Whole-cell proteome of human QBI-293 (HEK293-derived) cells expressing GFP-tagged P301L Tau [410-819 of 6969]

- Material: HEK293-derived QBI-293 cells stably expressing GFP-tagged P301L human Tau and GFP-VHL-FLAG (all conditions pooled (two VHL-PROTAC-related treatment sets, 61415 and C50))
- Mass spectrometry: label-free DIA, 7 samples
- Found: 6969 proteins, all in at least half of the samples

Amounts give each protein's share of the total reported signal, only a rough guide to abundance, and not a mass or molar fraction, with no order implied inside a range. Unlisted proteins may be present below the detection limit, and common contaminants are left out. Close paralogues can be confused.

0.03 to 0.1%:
- ANXA6 (Annexin A6) [P08133]
- ARPC2 (Actin-related protein 2/3 complex subunit 2) [O15144]
- ATP5PD (ATP synthase peripheral stalk subunit d, mitochondrial) [O75947]
- CACYBP (Calcyclin-binding protein) [Q9HB71]
- CALR (Calreticulin) [P27797]
- CALU (Calumenin) [O43852]
- CBX3 (Chromobox protein homolog 3) [Q13185]
- CCAR2 (Cell cycle and apoptosis regulator protein 2) [Q8N163]
- COASY (Bifunctional coenzyme A synthase) [Q13057]
- CORO1C (Coronin-1C) [Q9ULV4]
- CPNE3 (Copine-3) [O75131]
- CYB5R3 (NADH-cytochrome b5 reductase 3) [P00387]
- DHFR (Dihydrofolate reductase) [P00374]
- DHX15 (ATP-dependent RNA helicase DHX15) [O43143]
- EIF3A (Eukaryotic translation initiation factor 3 subunit A) [Q14152]
- EIF3B (Eukaryotic translation initiation factor 3 subunit B) [P55884]
- EIF3E (Eukaryotic translation initiation factor 3 subunit E) [P60228]
- EIF3I (Eukaryotic translation initiation factor 3 subunit I) [Q13347]
- EIF4G1 (Eukaryotic translation initiation factor 4 gamma 1) [Q04637]
- ETF1 (Eukaryotic peptide chain release factor subunit 1) [P62495]
- EZR (Ezrin) [P15311]
- FERMT2 (Fermitin family homolog 2) [Q96AC1]
- HADHA (Trifunctional enzyme subunit alpha, mitochondrial) [P40939]
- HMGA1 (High mobility group protein HMG-I/HMG-Y) [P17096]
- IPO5 (Importin-5) [O00410]
- LAP3 (Cytosol aminopeptidase) [P28838]
- LSM7 (U6 snRNA-associated Sm-like protein LSm7) [Q9UK45]
- MAPK1 (Mitogen-activated protein kinase 1) [P28482]
- MCM4 (DNA replication licensing factor MCM4) [P33991]
- MTHFD2 (Bifunctional methylenetetrahydrofolate dehydrogenase/cyclohydrolase, mitochondrial) [P13995]
- NDUFA13 (NADH dehydrogenase [ubiquinone] 1 alpha subcomplex subunit 13) [Q9P0J0]
- NOP56 (Nucleolar protein 56) [O00567]
- NSUN2 (RNA cytosine C(5)-methyltransferase NSUN2) [Q08J23]
- OTUB1 (Ubiquitin thioesterase OTUB1) [Q96FW1]
- PAFAH1B3 (Platelet-activating factor acetylhydrolase IB subunit alpha1) [Q15102]
- PFN2 (Profilin-2) [P35080]
- PPP1CB (Serine/threonine-protein phosphatase PP1-beta catalytic subunit) [P62140]
- PRDX5 (Peroxiredoxin-5, mitochondrial) [P30044]
- PRKCSH (Glucosidase 2 subunit beta) [P14314]
- PSMB1 (Proteasome subunit beta type-1) [P20618]
- PSMB4 (Proteasome subunit beta type-4) [P28070]
- PSMC4 (26S proteasome regulatory subunit 6B) [P43686]
- PSMD13 (26S proteasome non-ATPase regulatory subunit 13) [Q9UNM6]
- PUF60 (Poly(U)-binding-splicing factor PUF60) [Q9UHX1]
- RALY (RNA-binding protein Raly) [Q9UKM9]
- RBBP4/RBBP7 (Histone-binding protein RBBP4) [Q09028]
- RBM14 (RNA-binding protein 14) [Q96PK6]
- RBM8A (RNA-binding protein 8A) [Q9Y5S9]
- RBMX/RBMXL1 (RNA-binding motif protein, X chromosome) [P38159]
- RPA3 (Replication protein A 14 kDa subunit) [P35244]
- RPL23A (Large ribosomal subunit protein uL23) [P62750]
- RPS27A (Ubiquitin-ribosomal protein eS31 fusion protein) [P62979]
- SF3B3 (Splicing factor 3B subunit 3) [Q15393]
- SLC25A5 (ADP/ATP translocase 2) [P05141]
- SLIRP (SRA stem-loop-interacting RNA-binding protein, mitochondrial) [Q9GZT3]
- SNRNP200 (U5 small nuclear ribonucleoprotein 200 kDa helicase) [O75643]
- SNRNP70 (U1 small nuclear ribonucleoprotein 70 kDa) [P08621]
- SNRPE (Small nuclear ribonucleoprotein E) [P62304]
- SNRPF (Small nuclear ribonucleoprotein F) [P62306]
- SRSF11 (Serine/arginine-rich splicing factor 11) [Q05519]
- TUBA3C/TUBA3D/TUBA3E/… (Tubulin alpha-3C chain) [P0DPH7]
- TUFM (Elongation factor Tu, mitochondrial) [P49411]
- TXNDC17 (Thioredoxin domain-containing protein 17) [Q9BRA2]
- U2AF1 (Splicing factor U2AF 35 kDa subunit) [Q01081]
- UBE2N (Ubiquitin-conjugating enzyme E2 N) [P61088]
- UBXN1 (UBX domain-containing protein 1) [Q04323]
- VAT1 (Synaptic vesicle membrane protein VAT-1 homolog) [Q99536]
- VBP1 (Prefoldin subunit 3) [P61758]
- WARS1 (Tryptophan--tRNA ligase, cytoplasmic) [P23381]

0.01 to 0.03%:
- AARS1 (Alanine--tRNA ligase, cytoplasmic) [P49588]
- ABCF1 (ATP-binding cassette sub-family F member 1) [Q8NE71]
- ACAT1 (Acetyl-CoA acetyltransferase, mitochondrial) [P24752]
- ACOT9 (Acyl-coenzyme A thioesterase 9, mitochondrial) [Q9Y305]
- ACTN4 (Alpha-actinin-4) [O43707]
- ACTR1B/ACTR1A (Beta-centractin) [P42025]
- ACTR2 (Actin-related protein 2) [P61160]
- ACTR3 (Actin-related protein 3) [P61158]
- ADAR (Double-stranded RNA-specific adenosine deaminase) [P55265]
- ADH5 (Alcohol dehydrogenase class-3) [P11766]
- ADI1 (Acireductone dioxygenase) [Q9BV57]
- ADSL (Adenylosuccinate lyase) [P30566]
- AHNAK (Neuroblast differentiation-associated protein AHNAK) [Q09666]
- AHSA1 (Activator of 90 kDa heat shock protein ATPase homolog 1) [O95433]
- AIMP1 (Aminoacyl tRNA synthase complex-interacting multifunctional protein 1) [Q12904]
- AIMP2 (Aminoacyl tRNA synthase complex-interacting multifunctional protein 2) [Q13155]
- ALDH9A1 (4-trimethylaminobutyraldehyde dehydrogenase) [P49189]
- ALYREF (THO complex subunit 4) [Q86V81]
- ANXA5 (Annexin A5) [P08758]
- APEX1 (DNA repair nuclease/redox regulator APEX1) [P27695]
- API5 (Apoptosis inhibitor 5) [Q9BZZ5]
- APMAP (Adipocyte plasma membrane-associated protein) [Q9HDC9]
- APOO (MICOS complex subunit MIC26) [Q9BUR5]
- ARCN1 (Coatomer subunit delta) [P48444]
- ARF1 (ADP-ribosylation factor 1) [P84077]
- ARF3/ARF1 (ADP-ribosylation factor 3) [P61204]
- ARPC1A (Actin-related protein 2/3 complex subunit 1A) [Q92747]
- ARPC3 (Actin-related protein 2/3 complex subunit 3) [O15145]
- ARPC4 (Actin-related protein 2/3 complex subunit 4) [P59998]
- ASNS (Asparagine synthetase [glutamine-hydrolyzing]) [P08243]
- ATP2A2 (Sarcoplasmic/endoplasmic reticulum calcium ATPase 2) [P16615]
- ATP5F1C (ATP synthase F(1) complex subunit gamma, mitochondrial) [P36542]
- ATP5IF1 (ATPase inhibitor, mitochondrial) [Q9UII2]
- ATP6V0D1 (V-type proton ATPase subunit d 1) [P61421]
- ATP6V1A (V-type proton ATPase catalytic subunit A) [P38606]
- ATP6V1G1 (V-type proton ATPase subunit G 1) [O75348]
- ATXN10 (Ataxin-10) [Q9UBB4]
- BAX (Apoptosis regulator BAX) [Q07812]
- BAZ1B (Tyrosine-protein kinase BAZ1B) [Q9UIG0]
- BID (BH3-interacting domain death agonist) [P55957]
- BLMH (Bleomycin hydrolase) [Q13867]
- BLVRA (Biliverdin reductase A) [P53004]
- BOLA2 (BolA-like protein 2) [Q9H3K6]
- BRIX1 (Ribosome biogenesis protein BRX1 homolog) [Q8TDN6]
- BUB3 (Mitotic checkpoint protein BUB3) [O43684]
- BZW1 (eIF5-mimic protein 2) [Q7L1Q6]
- CAD (Multifunctional protein CAD) [P27708]
- CAP1 (Adenylyl cyclase-associated protein 1) [Q01518]
- CAPN1 (Calpain-1 catalytic subunit) [P07384]
- CAPNS1 (Calpain small subunit 1) [P04632]
- CAPZA2 (F-actin-capping protein subunit alpha-2) [P47755]
- CAPZB (F-actin-capping protein subunit beta) [P47756]
- CCDC124 (Coiled-coil domain-containing protein 124) [Q96CT7]
- CD44 (CD44 antigen) [P16070]
- CD81 (CD81 antigen) [P60033]
- CDC37 (Hsp90 co-chaperone Cdc37) [Q16543]
- CDC5L (Cell division cycle 5-like protein) [Q99459]
- CDK6 (Cyclin-dependent kinase 6) [Q00534]
- CDV3 (Protein CDV3 homolog) [Q9UKY7]
- CFL2 (Cofilin-2) [Q9Y281]
- CHCHD2 (Coiled-coil-helix-coiled-coil-helix domain-containing protein 2) [Q9Y6H1]
- CHD4 (Chromodomain-helicase-DNA-binding protein 4) [Q14839]
- CKAP4 (Cytoskeleton-associated protein 4) [Q07065]
- CLIC4 (Chloride intracellular channel protein 4) [Q9Y696]
- CLNS1A (Methylosome subunit pICln) [P54105]
- CLTA (Clathrin light chain A) [P09496]
- CMPK1 (UMP-CMP kinase) [P30085]
- CNDP2 (Cytosolic non-specific dipeptidase) [Q96KP4]
- CNN3 (Calponin-3) [Q15417]
- CNPY2 (Protein canopy homolog 2) [Q9Y2B0]
- COMT (Catechol O-methyltransferase) [P21964]
- COPB1 (Coatomer subunit beta) [P53618]
- COPB2 (Coatomer subunit beta') [P35606]
- COX4I1 (Cytochrome c oxidase subunit 4 isoform 1, mitochondrial) [P13073]
- COX6C (Cytochrome c oxidase subunit 6C) [P09669]
- CPNE1 (Copine-1) [Q99829]
- CPSF2 (Cleavage and polyadenylation specificity factor subunit 2) [Q9P2I0]
- CSDE1 (Cold shock domain-containing protein E1) [O75534]
- CSNK2A1 (Casein kinase II subunit alpha) [P68400]
- CSTF2/CSTF2T (Cleavage stimulation factor subunit 2) [P33240]
- CTSD (Cathepsin D) [P07339]
- CYC1 (Cytochrome c1, heme protein, mitochondrial) [P08574]
- CYRIB (CYFIP-related Rac1 interactor B) [Q9NUQ9]
- DARS1 (Aspartate--tRNA ligase, cytoplasmic) [P14868]
- DAZAP1 (DAZ-associated protein 1) [Q96EP5]
- DBN1 (Drebrin) [Q16643]
- DCTN2 (Dynactin subunit 2) [Q13561]
- DDT (D-dopachrome decarboxylase) [P30046]
- DDX46 (Probable ATP-dependent RNA helicase DDX46) [Q7L014]
- DDX47 (Probable ATP-dependent RNA helicase DDX47) [Q9H0S4]
- DDX6 (Probable ATP-dependent RNA helicase DDX6) [P26196]
- DLD (Dihydrolipoyl dehydrogenase, mitochondrial) [P09622]
- DNAJA1 (DnaJ homolog subfamily A member 1) [P31689]
- DNAJB1 (DnaJ homolog subfamily B member 1) [P25685]
- DNAJC7 (DnaJ homolog subfamily C member 7) [Q99615]
- DYNC1H1 (Cytoplasmic dynein 1 heavy chain 1) [Q14204]
- DYNLRB1 (Dynein light chain roadblock-type 1) [Q9NP97]
- EBNA1BP2 (Probable rRNA-processing protein EBP2) [Q99848]
- ECI1 (Enoyl-CoA delta isomerase 1, mitochondrial) [P42126]
- ECPAS (Proteasome adapter and scaffold protein ECM29) [Q5VYK3]
- EDF1 (Endothelial differentiation-related factor 1) [O60869]
- EFTUD2 (116 kDa U5 small nuclear ribonucleoprotein component) [Q15029]
- EIF1AY/EIF1AX (Eukaryotic translation initiation factor 1A, Y-chromosomal) [O14602]
- EIF2S1 (Eukaryotic translation initiation factor 2 subunit 1) [P05198]
- EIF2S2 (Eukaryotic translation initiation factor 2 subunit 2) [P20042]
- EIF3C (Eukaryotic translation initiation factor 3 subunit C) [Q99613]
- EIF3D (Eukaryotic translation initiation factor 3 subunit D) [O15371]
- EIF3F (Eukaryotic translation initiation factor 3 subunit F) [O00303]
- EIF3H (Eukaryotic translation initiation factor 3 subunit H) [O15372]
- EIF5B (Eukaryotic translation initiation factor 5B) [O60841]
- ELOC (Elongin-C) [Q15369]
- EMG1 (Ribosomal RNA small subunit methyltransferase NEP1) [Q92979]
- ENY2 (Transcription and mRNA export factor ENY2) [Q9NPA8]
- EPB41L2 (Band 4.1-like protein 2) [O43491]
- EPPK1 (Epiplakin) [P58107]
- EPRS1 (Bifunctional glutamate/proline--tRNA ligase) [P07814]
- ERH (Enhancer of rudimentary homolog) [P84090]
- ETFA (Electron transfer flavoprotein subunit alpha, mitochondrial) [P13804]
- ETFB (Electron transfer flavoprotein subunit beta) [P38117]
- EXOSC6 (Exosome complex component MTR3) [Q5RKV6]
- FARSB (Phenylalanine--tRNA ligase beta subunit) [Q9NSD9]
- FBLL1 (RNA 2'-O-methyltransferase FBLL1) [A6NHQ2]
- FKBP10 (Peptidyl-prolyl cis-trans isomerase FKBP10) [Q96AY3]
- FLOT1 (Flotillin-1) [O75955]
- FUBP3 (Far upstream element-binding protein 3) [Q96I24]
- G3BP2 (Ras GTPase-activating protein-binding protein 2) [Q9UN86]
- G6PD (Glucose-6-phosphate 1-dehydrogenase) [P11413]
- GCN1 (Stalled ribosome sensor GCN1) [Q92616]
- GDI1 (Rab GDP dissociation inhibitor alpha) [P31150]
- GLUD1 (Glutamate dehydrogenase 1, mitochondrial) [P00367]
- GMFB (Glia maturation factor beta) [P60983]
- GMPS (GMP synthase [glutamine-hydrolyzing]) [P49915]
- GNAI2 (Guanine nucleotide-binding protein G(i) subunit alpha-2) [P04899]
- GNB1 (Guanine nucleotide-binding protein G(I)/G(S)/G(T) subunit beta-1) [P62873]
- GNB2 (Guanine nucleotide-binding protein G(I)/G(S)/G(T) subunit beta-2) [P62879]
- GNL2 (Nucleolar GTP-binding protein 2) [Q13823]
- GOT1 (Aspartate aminotransferase, cytoplasmic) [P17174]
- GRPEL1 (GrpE protein homolog 1, mitochondrial) [Q9HAV7]
- GSPT1/GSPT2 (Eukaryotic peptide chain release factor GTP-binding subunit ERF3A) [P15170]
- GSR (Glutathione reductase, mitochondrial) [P00390]
- GSS (Glutathione synthetase) [P48637]
- GTF2I (General transcription factor II-I) [P78347]
- H2AC21 (Histone H2A type 2-B) [Q8IUE6]
- HARS1 (Histidine--tRNA ligase, cytoplasmic) [P12081]
- HCFC1 (Host cell factor 1) [P51610]
- HDLBP (Vigilin) [Q00341]
- HK1 (Hexokinase-1) [P19367]
- HMBS (Porphobilinogen deaminase) [P08397]
- HMGA2 (High mobility group protein HMGI-C) [P52926]
- HMGN4 (High mobility group nucleosome-binding domain-containing protein 4) [O00479]
- HNRNPUL1 (Heterogeneous nuclear ribonucleoprotein U-like protein 1) [Q9BUJ2]
- HSD17B10 (3-hydroxyacyl-CoA dehydrogenase type-2) [Q99714]
- HSD17B12 (Very-long-chain 3-oxoacyl-CoA reductase) [Q53GQ0]
- HSPA4L (Heat shock 70 kDa protein 4L) [O95757]
- HSPBP1 (Hsp70-binding protein 1) [Q9NZL4]
- HSPH1 (Heat shock protein 105 kDa) [Q92598]
- IDH3A (Isocitrate dehydrogenase [NAD] subunit alpha, mitochondrial) [P50213]
- IMMT (MICOS complex subunit MIC60) [Q16891]
- IPO7 (Importin-7) [O95373]
- ITGB1 (Integrin beta-1) [P05556]
- KIF5B (Kinesin-1 heavy chain) [P33176]
- KPNA6 (Importin subunit alpha-7) [O60684]
- LARS1 (Leucine--tRNA ligase, cytoplasmic) [Q9P2J5]
- LASP1 (LIM and SH3 domain protein 1) [Q14847]
- LMNB2 (Lamin-B2) [Q03252]
- LRPPRC (Leucine-rich PPR motif-containing protein, mitochondrial) [P42704]
- LRRC47 (Leucine-rich repeat-containing protein 47) [Q8N1G4]
- LSM3 (U6 snRNA-associated Sm-like protein LSm3) [P62310]
- LSM4 (U6 snRNA-associated Sm-like protein LSm4) [Q9Y4Z0]
- LTA4H (Leukotriene A-4 hydrolase) [P09960]
- LUC7L (Putative RNA-binding protein Luc7-like 1) [Q9NQ29]
- LUC7L2 (Putative RNA-binding protein Luc7-like 2) [Q9Y383]
- MAPRE1 (Microtubule-associated protein RP/EB family member 1) [Q15691]
- MAT2A (S-adenosylmethionine synthase isoform type-2) [P31153]
- MAT2B (Methionine adenosyltransferase 2 subunit beta) [Q9NZL9]
- MCM2 (DNA replication licensing factor MCM2) [P49736]
- METAP1 (Methionine aminopeptidase 1) [P53582]
- MRPL12 (Large ribosomal subunit protein bL12m) [P52815]
- MRTO4 (mRNA turnover protein 4 homolog) [Q9UKD2]
- MT-ATP8 (ATP synthase F(0) complex subunit 8) [P03928]
- MTA2 (Metastasis-associated protein MTA2) [O94776]
- MTCH2 (Mitochondrial carrier homolog 2) [Q9Y6C9]
- NAA15 (N-alpha-acetyltransferase 15, NatA auxiliary subunit) [Q9BXJ9]
- NAMPT (Nicotinamide phosphoribosyltransferase) [P43490]
- NAP1L4 (Nucleosome assembly protein 1-like 4) [Q99733]
- NAT10 (RNA cytidine acetyltransferase) [Q9H0A0]
- NAXE (NAD(P)H-hydrate epimerase) [Q8NCW5]
- NDUFB10 (NADH dehydrogenase [ubiquinone] 1 beta subcomplex subunit 10) [O96000]
- NEDD8 (Ubiquitin-like protein NEDD8) [Q15843]
- NOP2 (28S rRNA (cytosine(4447)-C(5))-methyltransferase) [P46087]
- NOP58 (Nucleolar protein 58) [Q9Y2X3]
- NSFL1C (NSFL1 cofactor p47) [Q9UNZ2]
- NUDC (Nuclear migration protein nudC) [Q9Y266]
- NUDT21 (Cleavage and polyadenylation specificity factor subunit 5) [O43809]
- NUDT5 (ADP-sugar pyrophosphatase) [Q9UKK9]
- OLA1 (Obg-like ATPase 1) [Q9NTK5]
- PAFAH1B1 (Platelet-activating factor acetylhydrolase IB subunit beta) [P43034]
- PAK2 (Serine/threonine-protein kinase PAK 2) [Q13177]
- PCBD1 (Pterin-4-alpha-carbinolamine dehydratase) [P61457]
- PDCD4 (Programmed cell death protein 4) [Q53EL6]
- PDCD6 (Programmed cell death protein 6) [O75340]
- PDCD6IP (Programmed cell death 6-interacting protein) [Q8WUM4]
- PDHA1 (Pyruvate dehydrogenase E1 component subunit alpha, somatic form, mitochondrial) [P08559]
- PDHB (Pyruvate dehydrogenase E1 component subunit beta, mitochondrial) [P11177]
- PFAS (Phosphoribosylformylglycinamidine synthase) [O15067]
- PFDN1 (Prefoldin subunit 1) [O60925]
- PFDN6 (Prefoldin subunit 6) [O15212]
- PFKP (ATP-dependent 6-phosphofructokinase, platelet type) [Q01813]
- PGAM5 (Serine/threonine-protein phosphatase PGAM5, mitochondrial) [Q96HS1]
- PGLS (6-phosphogluconolactonase) [O95336]
- PGP (Glycerol-3-phosphate phosphatase) [A6NDG6]
- PIN1 (Peptidyl-prolyl cis-trans isomerase NIMA-interacting 1) [Q13526]
- PIN4 (Peptidyl-prolyl cis-trans isomerase NIMA-interacting 4) [Q9Y237]
- PLIN3 (Perilipin-3) [O60664]
- PNP (Purine nucleoside phosphorylase) [P00491]
- POLD1 (DNA polymerase delta catalytic subunit) [P28340]
- POTEI (POTE ankyrin domain family member I) [P0CG38]
- PPM1G (Protein phosphatase 1G) [O15355]
- PPME1 (Protein phosphatase methylesterase 1) [Q9Y570]
- PPP1CA (Serine/threonine-protein phosphatase PP1-alpha catalytic subunit) [P62136]
- PPP1CC/PPP1CA/PPP1CB (Serine/threonine-protein phosphatase PP1-gamma catalytic subunit) [P36873]
- PPP1R14B (Protein phosphatase 1 regulatory subunit 14B) [Q96C90]
- PPP2CB/PPP2CA (Serine/threonine-protein phosphatase 2A catalytic subunit beta isoform) [P62714]
- PQBP1 (Polyglutamine-binding protein 1) [O60828]
- PRMT1 (Protein arginine N-methyltransferase 1) [Q99873]
- PRMT5 (Protein arginine N-methyltransferase 5) [O14744]
- PRPF8 (Pre-mRNA-processing-splicing factor 8) [Q6P2Q9]
- PSMA3 (Proteasome subunit alpha type-3) [P25788]
- PSMA5 (Proteasome subunit alpha type-5) [P28066]
- PSMC1 (26S proteasome regulatory subunit 4) [P62191]
- PSMC2 (26S proteasome regulatory subunit 7) [P35998]
- PSMC5 (26S proteasome regulatory subunit 8) [P62195]
- PSMD1 (26S proteasome non-ATPase regulatory subunit 1) [Q99460]
- PSMD11 (26S proteasome non-ATPase regulatory subunit 11) [O00231]
- PSMD12 (26S proteasome non-ATPase regulatory subunit 12) [O00232]
- PSMD2 (26S proteasome non-ATPase regulatory subunit 2) [Q13200]
- PSMD3 (26S proteasome non-ATPase regulatory subunit 3) [O43242]
- PSMD4 (26S proteasome non-ATPase regulatory subunit 4) [P55036]
- PSMD9 (26S proteasome non-ATPase regulatory subunit 9) [O00233]
- PSPC1 (Paraspeckle component 1) [Q8WXF1]
- PTBP1 (Polypyrimidine tract-binding protein 1) [P26599]
- QARS1 (Glutamine--tRNA ligase) [P47897]
- RAB14 (Ras-related protein Rab-14) [P61106]
- RAB21 (Ras-related protein Rab-21) [Q9UL25]
- RAB6A/RAB6B (Ras-related protein Rab-6A) [P20340]
- RAC1 (Ras-related C3 botulinum toxin substrate 1) [P63000]
- RAD23B (UV excision repair protein RAD23 homolog B) [P54727]
- RANGAP1 (Ran GTPase-activating protein 1) [P46060]
- RBM3 (RNA-binding protein 3) [P98179]
- RBM39 (RNA-binding protein 39) [Q14498]
- RCC1 (Regulator of chromosome condensation) [P18754]
- RCC2 (Protein RCC2) [Q9P258]
- RNH1 (Ribonuclease inhibitor) [P13489]
- RPL18A (Large ribosomal subunit protein eL20) [Q02543]
- RPL28 (Large ribosomal subunit protein eL28) [P46779]
- RPS24 (Small ribosomal subunit protein eS24) [P62847]
- RPS29 (Small ribosomal subunit protein uS14) [P62273]
- RTRAF (RNA transcription, translation and transport factor protein) [Q9Y224]
- SAE1 (SUMO-activating enzyme subunit 1) [Q9UBE0]
- SAFB (Scaffold attachment factor B1) [Q15424]
- SAP18 (Histone deacetylase complex subunit SAP18) [O00422]
- SAR1A (Small COPII coat GTPase SAR1A) [Q9NR31]
- SCAMP3 (Secretory carrier-associated membrane protein 3) [O14828]
- SCO1 (Protein SCO1 homolog, mitochondrial) [O75880]
- SCP2 (Sterol carrier protein 2) [P22307]
- SDHA (Succinate dehydrogenase [ubiquinone] flavoprotein subunit, mitochondrial) [P31040]
- SDHB (Succinate dehydrogenase [ubiquinone] iron-sulfur subunit, mitochondrial) [P21912]
- SEC13 (Protein SEC13 homolog) [P55735]
- SEPTIN6/SEPTIN11 (Septin-6) [Q14141]
- SEPTIN9 (Septin-9) [Q9UHD8]
- SERBP1 (SERPINE1 mRNA-binding protein 1) [Q8NC51]
- SF1 (Splicing factor 1) [Q15637]
- SF3B1 (Splicing factor 3B subunit 1) [O75533]
- SF3B2 (Splicing factor 3B subunit 2) [Q13435]
- SGTA (Small glutamine-rich tetratricopeptide repeat-containing protein alpha) [O43765]
- SH3GL1 (Endophilin-A2) [Q99961]
- SLC3A2 (Amino acid transporter heavy chain SLC3A2) [P08195]
- SMC1A (Structural maintenance of chromosomes protein 1A) [Q14683]
- SMC2 (Structural maintenance of chromosomes protein 2) [O95347]
- SNRPA (U1 small nuclear ribonucleoprotein A) [P09012]
- SNU13 (NHP2-like protein 1) [P55769]
- SNX3 (Sorting nexin-3) [O60493]
- SRP14 (Signal recognition particle 14 kDa protein) [P37108]
- SRP9 (Signal recognition particle 9 kDa protein) [P49458]
- SRSF6 (Serine/arginine-rich splicing factor 6) [Q13247]
- SRSF9 (Serine/arginine-rich splicing factor 9) [Q13242]
- SSR4 (Translocon-associated protein subunit delta) [P51571]
- SSRP1 (FACT complex subunit SSRP1) [Q08945]
- STRAP (Serine-threonine kinase receptor-associated protein) [Q9Y3F4]
- STT3A (Dolichyl-diphosphooligosaccharide--protein glycosyltransferase subunit STT3A) [P46977]
- STUB1 (E3 ubiquitin-protein ligase CHIP) [Q9UNE7]
- SULT1A1 (Sulfotransferase 1A1) [P50225]
- TARDBP (TAR DNA-binding protein 43) [Q13148]
- TBC1D13 (TBC1 domain family member 13) [Q9NVG8]
- TBC1D8B (TBC1 domain family member 8B) [Q0IIM8]
- TFRC (Transferrin receptor protein 1) [P02786]
- THRAP3 (Thyroid hormone receptor-associated protein 3) [Q9Y2W1]
- TLN1 (Talin-1) [Q9Y490]
- TMED10 (Transmembrane emp24 domain-containing protein 10) [P49755]
- TMEM33 (Transmembrane protein 33) [P57088]
- TNPO1 (Transportin-1) [Q92973]
- TOMM22 (Mitochondrial import receptor subunit TOM22 homolog) [Q9NS69]
- TOMM40 (Mitochondrial import receptor subunit TOM40 homolog) [O96008]
- TOP1 (DNA topoisomerase 1) [P11387]
- TPM3 (Tropomyosin alpha-3 chain) [P06753]
- TPM4 (Tropomyosin alpha-4 chain) [P67936]
- TPP1 (Tripeptidyl-peptidase 1) [O14773]
- TRAPPC3 (Trafficking protein particle complex subunit 3) [O43617]
- TRIP12 (E3 ubiquitin-protein ligase TRIP12) [Q14669]
- TRMT10C (tRNA methyltransferase 10 homolog C) [Q7L0Y3]
- TRMT112 (Multifunctional methyltransferase subunit TRM112-like protein) [Q9UI30]
- TSN (Translin) [Q15631]
- TTC1 (Tetratricopeptide repeat protein 1) [Q99614]
- TUBB6 (Tubulin beta-6 chain) [Q9BUF5]
- TUBG1 (Tubulin gamma-1 chain) [P23258]
- TXNDC5 (Thioredoxin domain-containing protein 5) [Q8NBS9]
- TYMS (Thymidylate synthase) [P04818]
- UBA6 (Ubiquitin-like modifier-activating enzyme 6) [A0AVT1]
- UBE2I (SUMO-conjugating enzyme UBC9) [P63279]
- UBE2V2 (Ubiquitin-conjugating enzyme E2 variant 2) [Q15819]
- UPF1 (Regulator of nonsense transcripts 1) [Q92900]
- UQCRC1 (Cytochrome b-c1 complex subunit 1, mitochondrial) [P31930]
- USP14 (Ubiquitin carboxyl-terminal hydrolase 14) [P54578]
- USP5 (Ubiquitin carboxyl-terminal hydrolase 5) [P45974]
- USP7 (Ubiquitin carboxyl-terminal hydrolase 7) [Q93009]
- VAPB (Vesicle-associated membrane protein-associated protein B/C) [O95292]
- VARS1 (Valine--tRNA ligase) [P26640]
- VDAC3 (Non-selective voltage-gated ion channel VDAC3) [Q9Y277]
- VHL (von Hippel-Lindau disease tumor suppressor) [P40337]
- VPS26A (Vacuolar protein sorting-associated protein 26A) [O75436]
- VPS35 (Vacuolar protein sorting-associated protein 35) [Q96QK1]
- WASF1 (Actin-binding protein WASF1) [Q92558]
- WDR1 (WD repeat-containing protein 1) [O75083]
- WDR77 (Methylosome protein WDR77) [Q9BQA1]
- XPO1 (Exportin-1) [O14980]
- XRN2 (5'-3' exoribonuclease 2) [Q9H0D6]
- YARS1 (Tyrosine--tRNA ligase, cytoplasmic) [P54577]
- YWHAB (14-3-3 protein beta/alpha) [P31946]
- YWHAG (14-3-3 protein gamma) [P61981]
- YWHAH (14-3-3 protein eta) [Q04917]
- ZNRD2 (Protein ZNRD2) [O60232]